## 3-Phosphoglyceric acid (entries 1 to 162 of 325)

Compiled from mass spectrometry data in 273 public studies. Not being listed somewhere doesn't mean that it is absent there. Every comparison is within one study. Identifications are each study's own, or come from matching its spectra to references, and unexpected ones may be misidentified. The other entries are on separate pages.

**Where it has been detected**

blood plasma (Homo sapiens); 22 studies
liver (Mus musculus); 20 studies
blood serum (Mus musculus); 16 studies
infected red blood cells (Plasmodium falciparum with Homo sapiens); 14 studies
blood plasma (Mus musculus); 11 studies
heart (Mus musculus); 8 studies
K562 cells (Homo sapiens); 7 studies
skeletal muscle (Mus musculus); 6 studies
kidney (Mus musculus); 6 studies
lung (Mus musculus); 5 studies
cultured cells (Saccharomyces cerevisiae); 5 studies
cultured cells (Synechococcus elongatus); 5 studies
liver (Homo sapiens); 4 studies
gastrocnemius muscle (Mus musculus); 4 studies
cerebrospinal fluid (Mus musculus); 4 studies
cultured cells (Escherichia coli); 3 studies
urine (Homo sapiens); 3 studies
left ventricle (Homo sapiens); 3 studies
red blood cells (Homo sapiens); 3 studies
HEK293 cells (Homo sapiens); 3 studies
brain (Mus musculus); 3 studies
cecal contents (Mus musculus); 3 studies
bone marrow-derived macrophages (Mus musculus); 3 studies
hippocampus (Mus musculus); 3 studies
cortex (Mus musculus); 3 studies
liver (Rattus norvegicus); 3 studies
skeletal muscle (Bos taurus); 2 studies
head (Drosophila melanogaster); 2 studies
prostate cancer cell lines (Homo sapiens); 2 studies
stomach cancer cell lines (Homo sapiens); 2 studies
thyroid cancer cells (Homo sapiens); 2 studies
urinary tract cancer cells (Homo sapiens); 2 studies
saliva (Homo sapiens); 2 studies
PC-3 cells (Homo sapiens); 2 studies
right ventricle (Homo sapiens); 2 studies
SEM cells (Homo sapiens); 2 studies
MDA-MB-231 cells (Homo sapiens); 2 studies
brown adipose tissue (Mus musculus); 2 studies
retina (Mus musculus); 2 studies
3T3-L1 cells (Mus musculus); 2 studies
frontal cortex (Mus musculus); 2 studies
right ventricle (Rattus norvegicus); 2 studies
cultured cells (Acinetobacter johnsonii); 1 study
cultured cells (Acinetobacter radioresistens); 1 study
eggs (Aedes albopictus); 1 study
leaf (Arabidopsis thaliana); 1 study
cultured cells (Auxenochlorella protothecoides); 1 study
edible part (Beta vulgaris); 1 study
blood plasma (Bos taurus); 1 study
uterine fluid (Bos taurus); 1 study
whole animal (Caenorhabditis elegans); 1 study
L1 larva (Caenorhabditis elegans); 1 study
cultured cells (Candida albicans); 1 study
biceps femoris muscle (Canis lupus familiaris); 1 study
long digital extensor muscle (Canis lupus familiaris); 1 study
MDCK cells (Canis lupus familiaris); 1 study
edible part (Capsicum annuum); 1 study
embryo (Danio rerio); 1 study
brain (Danio rerio); 1 study
eye (Danio rerio); 1 study
fin (Danio rerio); 1 study
heart (Danio rerio); 1 study
intestine (Danio rerio); 1 study
liver (Danio rerio); 1 study
muscle (Danio rerio); 1 study
blood serum (Danio rerio); 1 study
edible part (Daucus carota); 1 study
whole body (Drosophila melanogaster); 1 study
larva (Drosophila melanogaster); 1 study
fruit (Eriobotrya japonica); 1 study
edible part (Fragaria x ananassa); 1 study
cultured cells (Haemophilus influenzae); 1 study
autonomic ganglia cancer cell lines (Homo sapiens); 1 study
biliary tract cancer cell lines (Homo sapiens); 1 study
bone cancer cell lines (Homo sapiens); 1 study
breast cancer cell lines (Homo sapiens); 1 study
central nervous system cancer cell lines (Homo sapiens); 1 study
endometrium cancer cell lines (Homo sapiens); 1 study
haematopoietic and lymphoid cancer cell lines (Homo sapiens); 1 study
kidney cancer cell lines (Homo sapiens); 1 study
large intestine cancer cell lines (Homo sapiens); 1 study
liver cancer cell lines (Homo sapiens); 1 study
lung cancer cell lines (Homo sapiens); 1 study
esophagus cancer cell lines (Homo sapiens); 1 study
ovary cancer cell lines (Homo sapiens); 1 study
pancreas cancer cell lines (Homo sapiens); 1 study
pleura cancer cell lines (Homo sapiens); 1 study
salivary gland cancer cell lines (Homo sapiens); 1 study
skin cancer cell lines (Homo sapiens); 1 study
soft tissue cancer cell lines (Homo sapiens); 1 study
upper aerodigestive tract cancer cell lines (Homo sapiens); 1 study
MDA-MB-468 cells (Homo sapiens); 1 study
scalp (Homo sapiens); 1 study
blood serum (Homo sapiens); 1 study
melanoma cells (Homo sapiens); 1 study
fibroblasts (Homo sapiens); 1 study
pluripotent stem cells (Homo sapiens); 1 study
induced neurons (Homo sapiens); 1 study
prostate (Homo sapiens); 1 study
lung fibroblasts (Homo sapiens); 1 study
HepG2 cells (Homo sapiens); 1 study
neuroblastoma cell lines (Homo sapiens); 1 study
osteosarcoma cell lines (Homo sapiens); 1 study
ovarian cancer cell lines (Homo sapiens); 1 study
pancreatic cancer cell lines (Homo sapiens); 1 study
soft tissue sarcoma cells (Homo sapiens); 1 study
upper aerodigestive cancer cells (Homo sapiens); 1 study
MCF-7 cells (Homo sapiens); 1 study
cord blood plasma (Homo sapiens); 1 study
HT-1080 cells (Homo sapiens); 1 study
brain organoids (Homo sapiens); 1 study
MOLM-13 cells (Homo sapiens); 1 study
midbrain organoids (Homo sapiens); 1 study
thyroid (Homo sapiens); 1 study
hPSC-derived Schwann cells (Homo sapiens); 1 study
fallopian tube epithelial cells (Homo sapiens); 1 study
ovarian cancer cells (Homo sapiens); 1 study
BIN-67 cells (Homo sapiens); 1 study
cerebellum (Homo sapiens); 1 study
inferior temporal gyrus (Homo sapiens); 1 study
ICC21 cells (Homo sapiens); 1 study
SGBS cells (Homo sapiens); 1 study
SGBS adipocytes (Homo sapiens); 1 study
rectal tumor (Homo sapiens); 1 study
xenograft tumor (Homo sapiens with Mus musculus); 1 study
cortical organoids (Homo sapiens); 1 study
primary tumor (Homo sapiens); 1 study
metastatic tumor (Homo sapiens); 1 study
feces (Homo sapiens); 1 study
JHOC-5 cells (Homo sapiens); 1 study
U2OS cells (Homo sapiens); 1 study
pulmonary artery smooth muscle cells (Homo sapiens); 1 study
MIA PaCa-2 cells (Homo sapiens); 1 study
red blood cells (Homo sapiens with Plasmodium falciparum); 1 study
cerebrospinal fluid (Homo sapiens); 1 study
CAL-51 cells (Homo sapiens); 1 study
HEK293T cells (Homo sapiens); 1 study
IMR-90 cells (Homo sapiens); 1 study
A-498 cells (Homo sapiens); 1 study
UMRC-2 cells (Homo sapiens); 1 study
UMRC-6 cells (Homo sapiens); 1 study
right atrium (Homo sapiens); 1 study
cerebral cortex (Homo sapiens); 1 study
lymphoblastoid cell lines (Homo sapiens); 1 study
neural progenitor cells (Homo sapiens); 1 study
iPSC-derived forebrain neurons (Homo sapiens); 1 study
iPSC-derived forebrain excitatory neurons (Homo sapiens); 1 study
NALM-6 cells (Homo sapiens); 1 study
REH cells (Homo sapiens); 1 study
SEM cells from CNS (Homo sapiens); 1 study
edible part (Lactuca sativa); 1 study
seed (Lens culinaris); 1 study
pupa (Megachile rotundata); 1 study
cecal contents (Mesocricetus auratus); 1 study
juvenile (Metacarcinus magister); 1 study
blood plasma (Mirounga angustirostris); 1 study
cultured cells (Mortierella alpina); 1 study
epididymal white adipose tissue (Mus musculus); 1 study
hindbrain (Mus musculus); 1 study
feces (Mus musculus with Bacteroides acidifaciens); 1 study
feces (Mus musculus with Clostridia); 1 study
RAW264.7 cells (Mus musculus); 1 study